## ZC3HC1 (Zinc finger C3HC-type containing 1), Gallus gallus [A0A8V0XQU1]

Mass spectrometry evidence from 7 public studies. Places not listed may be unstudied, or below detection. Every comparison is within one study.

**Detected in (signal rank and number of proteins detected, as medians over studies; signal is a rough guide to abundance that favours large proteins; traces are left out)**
- DT40 cells	rank 1700 of 5100 (2 studies, 1600 to 1800)
- chondrogenic micromass culture	rank 1900 of 5900 (1 study)
- bursa of Fabricius (Gallus gallus with Reticuloendotheliosis virus)	rank 1900 of 5600 (1 study)
- midbrain	rank 2000 of 5800 (1 study)
- brain	rank 3200 of 6300 (1 study)
- liver	rank 3600 of 5300 (1 study)

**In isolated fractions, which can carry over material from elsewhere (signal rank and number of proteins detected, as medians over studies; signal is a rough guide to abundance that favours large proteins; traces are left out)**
- DT40 cells, chromatin	rank 840 of 4200 (1 study)

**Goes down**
- day 15 vs day 1 of chondrogenic culture [chondrogenic micromass cultures from chicken embryonic limb bud chondroprogenitor cells]: 2-fold (n=3)